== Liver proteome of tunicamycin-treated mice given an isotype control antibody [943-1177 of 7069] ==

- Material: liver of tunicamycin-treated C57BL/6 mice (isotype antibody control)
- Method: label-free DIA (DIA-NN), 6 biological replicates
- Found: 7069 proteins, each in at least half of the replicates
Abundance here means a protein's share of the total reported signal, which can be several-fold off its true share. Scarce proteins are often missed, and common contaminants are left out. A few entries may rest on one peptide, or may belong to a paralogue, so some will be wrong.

{"rank": 943, "gene": "Eci2", "protein": "Enoyl-CoA delta isomerase 2", "abundance (%)": 0.019}
{"rank": 944, "gene": "Hsd17b2", "protein": "Estradiol 17-beta-dehydrogenase 2", "abundance (%)": 0.019}
{"rank": 945, "gene": "Fkbp3", "protein": "Peptidyl-prolyl cis-trans isomerase FKBP3", "abundance (%)": 0.019}
{"rank": 946, "gene": "Iars2", "protein": "Isoleucine--tRNA ligase, mitochondrial", "abundance (%)": 0.019}
{"rank": 947, "gene": "Atic", "protein": "Bifunctional purine biosynthesis protein ATIC", "abundance (%)": 0.019}
{"rank": 948, "gene": "Rpl39", "protein": "Large ribosomal subunit protein eL39", "abundance (%)": 0.019}
{"rank": 949, "gene": "Copb1", "protein": "Coatomer subunit beta", "abundance (%)": 0.019}
{"rank": 950, "gene": "Ero1a/Ero1b", "protein": "ERO1-like protein alpha", "abundance (%)": 0.019}
{"rank": 951, "gene": "Gfpt1", "protein": "Glutamine--fructose-6-phosphate aminotransferase [isomerizing] 1", "abundance (%)": 0.019}
{"rank": 952, "gene": "Tbcb", "protein": "Tubulin-folding cofactor B", "abundance (%)": 0.019}
{"rank": 953, "gene": "Ugt1a9", "protein": "UDP-glucuronosyltransferase 1A9", "abundance (%)": 0.019}
{"rank": 954, "gene": "Ndufa11", "protein": "NADH dehydrogenase [ubiquinone] 1 alpha subcomplex subunit 11", "abundance (%)": 0.019}
{"rank": 955, "gene": "Entpd5", "protein": "Ectonucleoside triphosphate diphosphohydrolase 5", "abundance (%)": 0.019}
{"rank": 956, "gene": "Snrpe", "protein": "Small nuclear ribonucleoprotein E", "abundance (%)": 0.019}
{"rank": 957, "gene": "Gls2", "protein": "Glutaminase liver isoform, mitochondrial", "abundance (%)": 0.019}
{"rank": 958, "gene": "Uba1y/Uba1", "protein": "Ubiquitin-like modifier-activating enzyme 1 Y", "abundance (%)": 0.019}
{"rank": 959, "gene": "Eif2s3x/Eif2s3y", "protein": "Eukaryotic translation initiation factor 2 subunit 3, X-linked", "abundance (%)": 0.019}
{"rank": 960, "gene": "Lrpprc", "protein": "Leucine-rich PPR motif-containing protein, mitochondrial", "abundance (%)": 0.019}
{"rank": 961, "gene": "Sec13", "protein": "Protein SEC13 homolog", "abundance (%)": 0.019}
{"rank": 962, "gene": "Sqor", "protein": "Sulfide:quinone oxidoreductase, mitochondrial", "abundance (%)": 0.019}
{"rank": 963, "gene": "Ctsh", "protein": "Pro-cathepsin H", "abundance (%)": 0.019}
{"rank": 964, "gene": "Uso1", "protein": "General vesicular transport factor p115", "abundance (%)": 0.019}
{"rank": 965, "gene": "Pdhx", "protein": "Pyruvate dehydrogenase protein X component, mitochondrial", "abundance (%)": 0.019}
{"rank": 966, "gene": "Timm13", "protein": "Mitochondrial import inner membrane translocase subunit Tim13", "abundance (%)": 0.019}
{"rank": 967, "gene": "Gale", "protein": "UDP-glucose 4-epimerase", "abundance (%)": 0.019}
{"rank": 968, "gene": "Ufd1", "protein": "Ubiquitin recognition factor in ER-associated degradation protein 1", "abundance (%)": 0.019}
{"rank": 969, "gene": "P06330", "protein": "Ig heavy chain V region AC38 205.12", "abundance (%)": 0.019}
{"rank": 970, "gene": "Pgls", "protein": "6-phosphogluconolactonase", "abundance (%)": 0.019}
{"rank": 971, "gene": "Acsl4", "protein": "Long-chain-fatty-acid--CoA ligase 4", "abundance (%)": 0.019}
{"rank": 972, "gene": "Tmed9", "protein": "Transmembrane emp24 domain-containing protein 9", "abundance (%)": 0.019}
{"rank": 973, "gene": "Naprt", "protein": "Nicotinate phosphoribosyltransferase", "abundance (%)": 0.019}
{"rank": 974, "gene": "Mogs", "protein": "Mannosyl-oligosaccharide glucosidase", "abundance (%)": 0.019}
{"rank": 975, "gene": "Capza2", "protein": "F-actin-capping protein subunit alpha-2", "abundance (%)": 0.019}
{"rank": 976, "gene": "Anxa7", "protein": "Annexin A7", "abundance (%)": 0.019}
{"rank": 977, "gene": "Erap1", "protein": "Endoplasmic reticulum aminopeptidase 1", "abundance (%)": 0.019}
{"rank": 978, "gene": "Cyp2c50", "protein": "Cytochrome P450 2C50", "abundance (%)": 0.019}
{"rank": 979, "gene": "Rab2a/Rab2b", "protein": "Ras-related protein Rab-2A", "abundance (%)": 0.019}
{"rank": 980, "gene": "Cep55", "protein": "Centrosomal protein of 55 kDa", "abundance (%)": 0.018}
{"rank": 981, "gene": "Tpp2", "protein": "Tripeptidyl-peptidase 2", "abundance (%)": 0.018}
{"rank": 982, "gene": "Rpl37a", "protein": "Large ribosomal subunit protein eL43", "abundance (%)": 0.018}
{"rank": 983, "gene": "Ugt3a2", "protein": "UDP-glucuronosyltransferase 3A2", "abundance (%)": 0.018}
{"rank": 984, "gene": "Fam162a", "protein": "Protein FAM162A", "abundance (%)": 0.018}
{"rank": 985, "gene": "Slc38a3", "protein": "Sodium-coupled neutral amino acid transporter 3", "abundance (%)": 0.018}
{"rank": 986, "gene": "Ghitm", "protein": "Growth hormone-inducible transmembrane protein", "abundance (%)": 0.018}
{"rank": 987, "gene": "Tmem254", "protein": "Transmembrane protein 254", "abundance (%)": 0.018}
{"rank": 988, "gene": "Sec11a", "protein": "Signal peptidase complex catalytic subunit SEC11A", "abundance (%)": 0.018}
{"rank": 989, "gene": "Naca", "protein": "Nascent polypeptide-associated complex subunit alpha, muscle-specific form", "abundance (%)": 0.018}
{"rank": 990, "gene": "Stoml2", "protein": "Stomatin-like protein 2, mitochondrial", "abundance (%)": 0.018}
{"rank": 991, "gene": "Hao1", "protein": "2-Hydroxyacid oxidase 1", "abundance (%)": 0.018}
{"rank": 992, "gene": "Fis1", "protein": "Mitochondrial fission 1 protein", "abundance (%)": 0.018}
{"rank": 993, "gene": "Arpc1b", "protein": "Actin-related protein 2/3 complex subunit 1B", "abundance (%)": 0.018}
{"rank": 994, "gene": "Skp1", "protein": "S-phase kinase-associated protein 1", "abundance (%)": 0.018}
{"rank": 995, "gene": "Dad1", "protein": "Dolichyl-diphosphooligosaccharide--protein glycosyltransferase subunit DAD1", "abundance (%)": 0.018}
{"rank": 996, "gene": "Nono", "protein": "Non-POU domain-containing octamer-binding protein", "abundance (%)": 0.018}
{"rank": 997, "gene": "Eif3j1", "protein": "Eukaryotic translation initiation factor 3 subunit J-A", "abundance (%)": 0.018}
{"rank": 998, "gene": "P01756", "protein": "Ig heavy chain V region MOPC 104E", "abundance (%)": 0.018}
{"rank": 999, "gene": "Vapa", "protein": "Vesicle-associated membrane protein-associated protein A", "abundance (%)": 0.018}
{"rank": 1000, "gene": "Apool", "protein": "MICOS complex subunit Mic27", "abundance (%)": 0.018}
{"rank": 1001, "gene": "Pon3", "protein": "Serum paraoxonase/lactonase 3", "abundance (%)": 0.018}
{"rank": 1002, "gene": "Itih2", "protein": "Inter-alpha-trypsin inhibitor heavy chain H2", "abundance (%)": 0.018}
{"rank": 1003, "gene": "Rtcb", "protein": "RNA-splicing ligase RtcB homolog", "abundance (%)": 0.018}
{"rank": 1004, "gene": "Pm20d1", "protein": "N-fatty-acyl-amino acid synthase/hydrolase PM20D1", "abundance (%)": 0.018}
{"rank": 1005, "gene": "Letm1", "protein": "Mitochondrial proton/calcium exchanger protein", "abundance (%)": 0.018}
{"rank": 1006, "gene": "Acad10", "protein": "Acyl-CoA dehydrogenase family member 10", "abundance (%)": 0.018}
{"rank": 1007, "gene": "Eif3g", "protein": "Eukaryotic translation initiation factor 3 subunit G", "abundance (%)": 0.018}
{"rank": 1008, "gene": "Eif4b", "protein": "Eukaryotic translation initiation factor 4B", "abundance (%)": 0.018}
{"rank": 1009, "gene": "Anp32b", "protein": "Acidic leucine-rich nuclear phosphoprotein 32 family member B", "abundance (%)": 0.018}
{"rank": 1010, "gene": "Cdo1", "protein": "Cysteine dioxygenase type 1", "abundance (%)": 0.018}
{"rank": 1011, "gene": "Cox7a2", "protein": "Cytochrome c oxidase subunit 7A2, mitochondrial", "abundance (%)": 0.018}
{"rank": 1012, "gene": "Arl1", "protein": "ADP-ribosylation factor-like protein 1", "abundance (%)": 0.018}
{"rank": 1013, "gene": "Gars1", "protein": "Glycine--tRNA ligase", "abundance (%)": 0.018}
{"rank": 1014, "gene": "Acacb/Acaca", "protein": "Acetyl-CoA carboxylase 2", "abundance (%)": 0.018}
{"rank": 1015, "gene": "Rbmxl1/Rbmx", "protein": "RNA binding motif protein, X-linked-like-1", "abundance (%)": 0.018}
{"rank": 1016, "gene": "Caprin1", "protein": "Caprin-1", "abundance (%)": 0.018}
{"rank": 1017, "gene": "Eif4g1", "protein": "Eukaryotic translation initiation factor 4 gamma 1", "abundance (%)": 0.018}
{"rank": 1018, "gene": "Nat8f1", "protein": "N-acetyltransferase 8F1", "abundance (%)": 0.018}
{"rank": 1019, "gene": "Mvp", "protein": "Major vault protein", "abundance (%)": 0.018}
{"rank": 1020, "gene": "Ddb1", "protein": "DNA damage-binding protein 1", "abundance (%)": 0.018}
{"rank": 1021, "gene": "Gmps", "protein": "GMP synthase [glutamine-hydrolyzing]", "abundance (%)": 0.018}
{"rank": 1022, "gene": "Aspg", "protein": "60 kDa lysophospholipase", "abundance (%)": 0.018}
{"rank": 1023, "gene": "Psmd6", "protein": "26S proteasome non-ATPase regulatory subunit 6", "abundance (%)": 0.018}
{"rank": 1024, "gene": "Myl6/Myl6b", "protein": "Myosin light polypeptide 6", "abundance (%)": 0.018}
{"rank": 1025, "gene": "Preb", "protein": "Guanine nucleotide-exchange factor SEC12", "abundance (%)": 0.018}
{"rank": 1026, "gene": "Ak4", "protein": "Adenylate kinase 4, mitochondrial", "abundance (%)": 0.017}
{"rank": 1027, "gene": "Papss2", "protein": "Bifunctional 3'-phosphoadenosine 5'-phosphosulfate synthase 2", "abundance (%)": 0.017}
{"rank": 1028, "gene": "Hnrnpl", "protein": "Heterogeneous nuclear ribonucleoprotein L", "abundance (%)": 0.017}
{"rank": 1029, "gene": "Dap", "protein": "Death-associated protein 1", "abundance (%)": 0.017}
{"rank": 1030, "gene": "Psmc2", "protein": "26S proteasome regulatory subunit 7", "abundance (%)": 0.017}
{"rank": 1031, "gene": "Tbca", "protein": "Tubulin-specific chaperone A", "abundance (%)": 0.017}
{"rank": 1032, "gene": "Vcl", "protein": "Vinculin", "abundance (%)": 0.017}
{"rank": 1033, "gene": "Stbd1", "protein": "Starch-binding domain-containing protein 1", "abundance (%)": 0.017}
{"rank": 1034, "gene": "Gc", "protein": "Vitamin D-binding protein", "abundance (%)": 0.017}
{"rank": 1035, "gene": "Ndufb3", "protein": "NADH dehydrogenase [ubiquinone] 1 beta subcomplex subunit 3", "abundance (%)": 0.017}
{"rank": 1036, "gene": "Hsd17b11", "protein": "Estradiol 17-beta-dehydrogenase 11", "abundance (%)": 0.017}
{"rank": 1037, "gene": "Mtnd1", "protein": "NADH-ubiquinone oxidoreductase chain 1", "abundance (%)": 0.017}
{"rank": 1038, "gene": "Psme2", "protein": "Proteasome activator complex subunit 2", "abundance (%)": 0.017}
{"rank": 1039, "gene": "Aprt", "protein": "Adenine phosphoribosyltransferase", "abundance (%)": 0.017}
{"rank": 1040, "gene": "Hsd3b2/Hsd3b3", "protein": "3 beta-hydroxysteroid dehydrogenase/Delta 5-->4-isomerase type 2", "abundance (%)": 0.017}
{"rank": 1041, "gene": "Psmd7", "protein": "26S proteasome non-ATPase regulatory subunit 7", "abundance (%)": 0.017}
{"rank": 1042, "gene": "Ndufs4", "protein": "NADH dehydrogenase [ubiquinone] iron-sulfur protein 4, mitochondrial", "abundance (%)": 0.017}
{"rank": 1043, "gene": "Naga", "protein": "Alpha-N-acetylgalactosaminidase", "abundance (%)": 0.017}
{"rank": 1044, "gene": "Adrm1", "protein": "Proteasomal ubiquitin receptor ADRM1", "abundance (%)": 0.017}
{"rank": 1045, "gene": "Akr1c18", "protein": "Aldo-keto reductase family 1 member C18", "abundance (%)": 0.017}
{"rank": 1046, "gene": "Cyp2a5/Cyp2a12", "protein": "Cytochrome P450 2A5", "abundance (%)": 0.017}
{"rank": 1047, "gene": "Psmb7", "protein": "Proteasome subunit beta type-7", "abundance (%)": 0.017}
{"rank": 1048, "gene": "Impa1", "protein": "Inositol monophosphatase 1", "abundance (%)": 0.017}
{"rank": 1049, "gene": "Pdlim1", "protein": "PDZ and LIM domain protein 1", "abundance (%)": 0.017}
{"rank": 1050, "gene": "Pck2/Pck1", "protein": "Phosphoenolpyruvate carboxykinase [GTP], mitochondrial", "abundance (%)": 0.017}
{"rank": 1051, "gene": "Vps26a", "protein": "Vacuolar protein sorting-associated protein 26A", "abundance (%)": 0.017}
{"rank": 1052, "gene": "Hdgf", "protein": "Hepatoma-derived growth factor", "abundance (%)": 0.017}
{"rank": 1053, "gene": "Elavl1", "protein": "ELAV-like protein 1", "abundance (%)": 0.017}
{"rank": 1054, "gene": "Cyp4v2", "protein": "Cytochrome P450 4V2", "abundance (%)": 0.017}
{"rank": 1055, "gene": "Ybx1/Ybx3/Ybx2", "protein": "Y-box-binding protein 1", "abundance (%)": 0.017}
{"rank": 1056, "gene": "Ap2a2", "protein": "AP-2 complex subunit alpha-2", "abundance (%)": 0.017}
{"rank": 1057, "gene": "Hars1", "protein": "Histidine--tRNA ligase, cytoplasmic", "abundance (%)": 0.017}
{"rank": 1058, "gene": "Nmt1", "protein": "Glycylpeptide N-tetradecanoyltransferase 1", "abundance (%)": 0.017}
{"rank": 1059, "gene": "Ap2m1", "protein": "AP-2 complex subunit mu", "abundance (%)": 0.017}
{"rank": 1060, "gene": "Aacs", "protein": "Acetoacetyl-CoA synthetase", "abundance (%)": 0.017}
{"rank": 1061, "gene": "Ssb", "protein": "Lupus La protein homolog", "abundance (%)": 0.017}
{"rank": 1062, "gene": "B2m", "protein": "Beta-2-microglobulin", "abundance (%)": 0.017}
{"rank": 1063, "gene": "Snx2/Snx1", "protein": "Sorting nexin-2", "abundance (%)": 0.017}
{"rank": 1064, "gene": "Coro1b", "protein": "Coronin-1B", "abundance (%)": 0.016}
{"rank": 1065, "gene": "Eif3i", "protein": "Eukaryotic translation initiation factor 3 subunit I", "abundance (%)": 0.016}
{"rank": 1066, "gene": "Ehd3/Ehd1", "protein": "EH domain-containing protein 3", "abundance (%)": 0.016}
{"rank": 1067, "gene": "Ndufa12", "protein": "NADH dehydrogenase [ubiquinone] 1 alpha subcomplex subunit 12", "abundance (%)": 0.016}
{"rank": 1068, "gene": "Idi1", "protein": "Isopentenyl-diphosphate Delta-isomerase 1", "abundance (%)": 0.016}
{"rank": 1069, "gene": "Prxl2a", "protein": "Peroxiredoxin-like 2A", "abundance (%)": 0.016}
{"rank": 1070, "gene": "Tmprss11b", "protein": "Transmembrane protease serine 11B-like protein", "abundance (%)": 0.016}
{"rank": 1071, "gene": "Ddx1", "protein": "ATP-dependent RNA helicase DDX1", "abundance (%)": 0.016}
{"rank": 1072, "gene": "Yars1", "protein": "Tyrosine--tRNA ligase, cytoplasmic", "abundance (%)": 0.016}
{"rank": 1073, "gene": "Vps29", "protein": "Vacuolar protein sorting-associated protein 29", "abundance (%)": 0.016}
{"rank": 1074, "gene": "Eif3d", "protein": "Eukaryotic translation initiation factor 3 subunit D", "abundance (%)": 0.016}
{"rank": 1075, "gene": "Fkbp11", "protein": "Peptidyl-prolyl cis-trans isomerase FKBP11", "abundance (%)": 0.016}
{"rank": 1076, "gene": "Ero1b", "protein": "ERO1-like protein beta", "abundance (%)": 0.016}
{"rank": 1077, "gene": "Acad9", "protein": "Complex I assembly factor ACAD9, mitochondrial", "abundance (%)": 0.016}
{"rank": 1078, "gene": "Psmd2", "protein": "26S proteasome non-ATPase regulatory subunit 2", "abundance (%)": 0.016}
{"rank": 1079, "gene": "Arf5", "protein": "ADP-ribosylation factor 5", "abundance (%)": 0.016}
{"rank": 1080, "gene": "Acot13", "protein": "Acyl-coenzyme A thioesterase 13", "abundance (%)": 0.016}
{"rank": 1081, "gene": "Ndufa6", "protein": "NADH dehydrogenase [ubiquinone] 1 alpha subcomplex subunit 6", "abundance (%)": 0.016}
{"rank": 1082, "gene": "Pdia5", "protein": "Protein disulfide-isomerase A5", "abundance (%)": 0.016}
{"rank": 1083, "gene": "Ppp2r1a", "protein": "Serine/threonine-protein phosphatase 2A 65 kDa regulatory subunit A alpha isoform", "abundance (%)": 0.016}
{"rank": 1084, "gene": "Pdlim5", "protein": "PDZ and LIM domain protein 5", "abundance (%)": 0.016}
{"rank": 1085, "gene": "Adi1", "protein": "Acireductone dioxygenase", "abundance (%)": 0.016}
{"rank": 1086, "gene": "Ca5a", "protein": "Carbonic anhydrase 5A, mitochondrial", "abundance (%)": 0.016}
{"rank": 1087, "gene": "Myg1", "protein": "MYG1 exonuclease", "abundance (%)": 0.016}
{"rank": 1088, "gene": "Plg", "protein": "Plasminogen", "abundance (%)": 0.016}
{"rank": 1089, "gene": "Dpp7", "protein": "Dipeptidyl peptidase 2", "abundance (%)": 0.016}
{"rank": 1090, "gene": "Etf1", "protein": "Eukaryotic peptide chain release factor subunit 1", "abundance (%)": 0.016}
{"rank": 1091, "gene": "Naxd", "protein": "ATP-dependent (S)-NAD(P)H-hydrate dehydratase", "abundance (%)": 0.016}
{"rank": 1092, "gene": "Psmd4", "protein": "26S proteasome non-ATPase regulatory subunit 4", "abundance (%)": 0.016}
{"rank": 1093, "gene": "Gldc", "protein": "Glycine dehydrogenase (decarboxylating), mitochondrial", "abundance (%)": 0.016}
{"rank": 1094, "gene": "Ubqln1", "protein": "Ubiquilin-1", "abundance (%)": 0.016}
{"rank": 1095, "gene": "Copg1", "protein": "Coatomer subunit gamma-1", "abundance (%)": 0.016}
{"rank": 1096, "gene": "Rer1", "protein": "Protein RER1", "abundance (%)": 0.016}
{"rank": 1097, "gene": "Mtdh", "protein": "Protein LYRIC", "abundance (%)": 0.016}
{"rank": 1098, "gene": "Gsn", "protein": "Gelsolin", "abundance (%)": 0.016}
{"rank": 1099, "gene": "Ido2", "protein": "Indoleamine 2,3-dioxygenase 2", "abundance (%)": 0.015}
{"rank": 1100, "gene": "Cept1", "protein": "Choline/ethanolaminephosphotransferase 1", "abundance (%)": 0.015}
{"rank": 1101, "gene": "Mlycd", "protein": "Malonyl-CoA decarboxylase, mitochondrial", "abundance (%)": 0.015}
{"rank": 1102, "gene": "Tpm1", "protein": "Tropomyosin alpha-1 chain", "abundance (%)": 0.015}
{"rank": 1103, "gene": "Nudc", "protein": "Nuclear migration protein nudC", "abundance (%)": 0.015}
{"rank": 1104, "gene": "Fbl", "protein": "rRNA 2'-O-methyltransferase fibrillarin", "abundance (%)": 0.015}
{"rank": 1105, "gene": "Ptgr2", "protein": "Prostaglandin reductase 2", "abundance (%)": 0.015}
{"rank": 1106, "gene": "Sh3bgrl", "protein": "Adapter Sh3bgrl", "abundance (%)": 0.015}
{"rank": 1107, "gene": "Gmppa", "protein": "Mannose-1-phosphate guanylyltransferase regulatory subunit alpha", "abundance (%)": 0.015}
{"rank": 1108, "gene": "Cryzl2", "protein": "Quinone oxidoreductase-like protein 2", "abundance (%)": 0.015}
{"rank": 1109, "gene": "Snrpa", "protein": "U1 small nuclear ribonucleoprotein A", "abundance (%)": 0.015}
{"rank": 1110, "gene": "Igkc", "protein": "Immunoglobulin kappa constant", "abundance (%)": 0.015}
{"rank": 1111, "gene": "Pias4", "protein": "E3 SUMO-protein ligase PIAS4", "abundance (%)": 0.015}
{"rank": 1112, "gene": "Asph", "protein": "Aspartyl/asparaginyl beta-hydroxylase", "abundance (%)": 0.015}
{"rank": 1113, "gene": "Mrpl12", "protein": "Large ribosomal subunit protein bL12m", "abundance (%)": 0.015}
{"rank": 1114, "gene": "Lpcat3", "protein": "Lysophospholipid acyltransferase 5", "abundance (%)": 0.015}
{"rank": 1115, "gene": "Farsa", "protein": "Phenylalanine--tRNA ligase alpha subunit", "abundance (%)": 0.015}
{"rank": 1116, "gene": "Atad1", "protein": "Outer mitochondrial transmembrane helix translocase", "abundance (%)": 0.015}
{"rank": 1117, "gene": "Gnpnat1", "protein": "Glucosamine 6-phosphate N-acetyltransferase", "abundance (%)": 0.015}
{"rank": 1118, "gene": "Scly", "protein": "Selenocysteine lyase", "abundance (%)": 0.015}
{"rank": 1119, "gene": "Cope", "protein": "Coatomer subunit epsilon", "abundance (%)": 0.015}
{"rank": 1120, "gene": "Aqp1", "protein": "Aquaporin-1", "abundance (%)": 0.015}
{"rank": 1121, "gene": "Cyp7b1", "protein": "Cytochrome P450 7B1", "abundance (%)": 0.015}
{"rank": 1122, "gene": "Pcbp3/Pcbp1/Pcbp2", "protein": "Poly(rC)-binding protein 3", "abundance (%)": 0.015}
{"rank": 1123, "gene": "Tmed5", "protein": "Transmembrane emp24 domain-containing protein 5", "abundance (%)": 0.015}
{"rank": 1124, "gene": "Eif3f", "protein": "Eukaryotic translation initiation factor 3 subunit F", "abundance (%)": 0.015}
{"rank": 1125, "gene": "Serpinf2", "protein": "Alpha-2-antiplasmin", "abundance (%)": 0.015}
{"rank": 1126, "gene": "Bckdhb", "protein": "2-oxoisovalerate dehydrogenase subunit beta, mitochondrial", "abundance (%)": 0.015}
{"rank": 1127, "gene": "Acad11", "protein": "Acyl-CoA dehydrogenase family member 11", "abundance (%)": 0.015}
{"rank": 1128, "gene": "Ppm1b/Ppm1a", "protein": "Protein phosphatase 1B", "abundance (%)": 0.015}
{"rank": 1129, "gene": "Nsfl1c", "protein": "NSFL1 cofactor p47", "abundance (%)": 0.015}
{"rank": 1130, "gene": "Tm9sf2", "protein": "Transmembrane 9 superfamily member 2", "abundance (%)": 0.015}
{"rank": 1131, "gene": "Krt19/Krt14/Krt42/…", "protein": "Keratin, type I cytoskeletal 19", "abundance (%)": 0.015}
{"rank": 1132, "gene": "Plaa", "protein": "Phospholipase A-2-activating protein", "abundance (%)": 0.015}
{"rank": 1133, "gene": "Psmd8", "protein": "26S proteasome non-ATPase regulatory subunit 8", "abundance (%)": 0.015}
{"rank": 1134, "gene": "Myh10/Myh9", "protein": "Myosin-10", "abundance (%)": 0.015}
{"rank": 1135, "gene": "Fam136a", "protein": "Protein FAM136A", "abundance (%)": 0.015}
{"rank": 1136, "gene": "Ltf", "protein": "Lactotransferrin", "abundance (%)": 0.015}
{"rank": 1137, "gene": "Itpr3", "protein": "Inositol 1,4,5-trisphosphate-gated calcium channel ITPR3", "abundance (%)": 0.015}
{"rank": 1138, "gene": "Scpep1", "protein": "Retinoid-inducible serine carboxypeptidase", "abundance (%)": 0.015}
{"rank": 1139, "gene": "Mtatp8", "protein": "ATP synthase F(0) complex subunit 8", "abundance (%)": 0.014}
{"rank": 1140, "gene": "Acy1", "protein": "Aminoacylase-1", "abundance (%)": 0.014}
{"rank": 1141, "gene": "Ctsa", "protein": "Lysosomal protective protein", "abundance (%)": 0.014}
{"rank": 1142, "gene": "Eml5", "protein": "Echinoderm microtubule-associated protein-like 5", "abundance (%)": 0.014}
{"rank": 1143, "gene": "Atad3a", "protein": "ATPase family AAA domain-containing protein 3A", "abundance (%)": 0.014}
{"rank": 1144, "gene": "Isoc1", "protein": "Isochorismatase domain-containing protein 1", "abundance (%)": 0.014}
{"rank": 1145, "gene": "Mt-Cyb", "protein": "Cytochrome b", "abundance (%)": 0.014}
{"rank": 1146, "gene": "Anxa2", "protein": "Annexin A2", "abundance (%)": 0.014}
{"rank": 1147, "gene": "Pfkfb1", "protein": "6-phosphofructo-2-kinase/fructose-2,6-bisphosphatase 1", "abundance (%)": 0.014}
{"rank": 1148, "gene": "Dnaja2", "protein": "DnaJ homolog subfamily A member 2", "abundance (%)": 0.014}
{"rank": 1149, "gene": "Tcea1", "protein": "Transcription elongation factor A protein 1", "abundance (%)": 0.014}
{"rank": 1150, "gene": "Scrn2", "protein": "Secernin-2", "abundance (%)": 0.014}
{"rank": 1151, "gene": "Dera", "protein": "Deoxyribose-phosphate aldolase", "abundance (%)": 0.014}
{"rank": 1152, "gene": "Paics", "protein": "Bifunctional phosphoribosylaminoimidazole carboxylase/phosphoribosylaminoimidazole succinocarboxamide synthetase", "abundance (%)": 0.014}
{"rank": 1153, "gene": "Auh", "protein": "Methylglutaconyl-CoA hydratase, mitochondrial", "abundance (%)": 0.014}
{"rank": 1154, "gene": "Serpinc1", "protein": "Antithrombin-III", "abundance (%)": 0.014}
{"rank": 1155, "gene": "Eno2", "protein": "Gamma-enolase", "abundance (%)": 0.014}
{"rank": 1156, "gene": "Get3", "protein": "ATPase GET3", "abundance (%)": 0.014}
{"rank": 1157, "gene": "Cars1", "protein": "Cysteine--tRNA ligase, cytoplasmic", "abundance (%)": 0.014}
{"rank": 1158, "gene": "Eif3l", "protein": "Eukaryotic translation initiation factor 3 subunit L", "abundance (%)": 0.014}
{"rank": 1159, "gene": "Apcs", "protein": "Serum amyloid P-component", "abundance (%)": 0.014}
{"rank": 1160, "gene": "Mtnd4", "protein": "NADH-ubiquinone oxidoreductase chain 4", "abundance (%)": 0.014}
{"rank": 1161, "gene": "Cyp2c54", "protein": "Cytochrome P450 2C54", "abundance (%)": 0.014}
{"rank": 1162, "gene": "Vwa5a", "protein": "von Willebrand factor A domain-containing protein 5A", "abundance (%)": 0.014}
{"rank": 1163, "gene": "Fggy", "protein": "FGGY carbohydrate kinase domain-containing protein", "abundance (%)": 0.014}
{"rank": 1164, "gene": "Magoh", "protein": "Protein mago nashi homolog", "abundance (%)": 0.014}
{"rank": 1165, "gene": "Serpinb6", "protein": "Serpin B6", "abundance (%)": 0.014}
{"rank": 1166, "gene": "Mal2", "protein": "Protein MAL2", "abundance (%)": 0.014}
{"rank": 1167, "gene": "Atp6v1a", "protein": "V-type proton ATPase catalytic subunit A", "abundance (%)": 0.014}
{"rank": 1168, "gene": "Ahsa1", "protein": "Activator of 90 kDa heat shock protein ATPase homolog 1", "abundance (%)": 0.014}
{"rank": 1169, "gene": "Creg1", "protein": "Protein CREG1", "abundance (%)": 0.014}
{"rank": 1170, "gene": "Pgm3", "protein": "Phosphoacetylglucosamine mutase", "abundance (%)": 0.014}
{"rank": 1171, "gene": "Lsm4", "protein": "U6 snRNA-associated Sm-like protein LSm4", "abundance (%)": 0.014}
{"rank": 1172, "gene": "Gnai2", "protein": "Guanine nucleotide-binding protein G(i) subunit alpha-2", "abundance (%)": 0.014}
{"rank": 1173, "gene": "Sacm1l", "protein": "Phosphatidylinositol-3-phosphatase SAC1", "abundance (%)": 0.014}
{"rank": 1174, "gene": "Acot2", "protein": "Acyl-coenzyme A thioesterase 2, mitochondrial", "abundance (%)": 0.014}
{"rank": 1175, "gene": "Ociad1", "protein": "OCIA domain-containing protein 1", "abundance (%)": 0.014}
{"rank": 1176, "gene": "Gpd2", "protein": "Glycerol-3-phosphate dehydrogenase, mitochondrial", "abundance (%)": 0.014}
{"rank": 1177, "gene": "C8g", "protein": "Complement component C8 gamma chain", "abundance (%)": 0.014}